## Saccharomyces cerevisiae Lysophosphatidic acid:oleoyl-CoA acyltransferase 1 (LOA1) [Q06508]

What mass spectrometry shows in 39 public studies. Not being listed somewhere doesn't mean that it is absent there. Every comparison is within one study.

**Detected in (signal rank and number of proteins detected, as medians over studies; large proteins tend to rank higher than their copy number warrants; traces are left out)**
  cultured cells; #2000 of 3800 (34 studies, middle half 1600 to 2300)

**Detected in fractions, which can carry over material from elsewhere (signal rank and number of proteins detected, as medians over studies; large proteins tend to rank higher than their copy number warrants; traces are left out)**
  cultured cells, ER membranes, Elo3 immunoisolation; #400 of 2100 (1 study)
  cultured cells, ER membranes, Rtn1 immunoisolation; #430 of 2300 (1 study)
  cultured cells, vacuolar membrane; #490 of 2600 (1 study)

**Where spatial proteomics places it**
  endoplasmic reticulum; yeast cells

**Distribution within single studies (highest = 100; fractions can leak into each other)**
  fractions of cultured cells: ER membranes, Rtn1 immunoisolation 100, carbonate-washed membranes 22, crude membranes 9, whole 5
  fractions of cultured cells: 6,000 g pellet 100, 1,000 g pellet 93, 3,000 g pellet 92, 12,000 g pellet 48, down to 24,000 g pellet 22

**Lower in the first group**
  clarified lysate of Saccharomyces cerevisiae BY4742 cells from log-phase culture | desiccated and rehydrated soluble fraction vs total lysate | 3.1× (n=3)

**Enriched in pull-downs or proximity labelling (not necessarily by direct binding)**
  GFP-trap pull-downs from Saccharomyces cerevisiae W303 cells | Mcm4-GFP pull-down vs untagged control, both untreated | 4.2× (n=4)
  GFP-trap pull-downs from Saccharomyces cerevisiae W303 cells | Mcm4-GFP pull-down vs untagged control, both with MMS | 3.3× (n=3)
  anti-GFP pull-downs from Saccharomyces cerevisiae cells expressing GFP, induced with galactose for 5 h | GFP-Mrp17 pull-down vs GFP alone | 3.5× (n=4)

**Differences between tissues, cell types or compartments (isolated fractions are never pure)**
  Saccharomyces cerevisiae cells expressing Elo3 bait grown in SCD complete medium | Elo3-isolated ER membranes vs whole cell lysate | 13× higher (n=3)
  Saccharomyces cerevisiae cells expressing Rtn1 bait grown in SCD complete medium | Rtn1-isolated ER membranes vs whole cell lysate | 12× higher (n=3)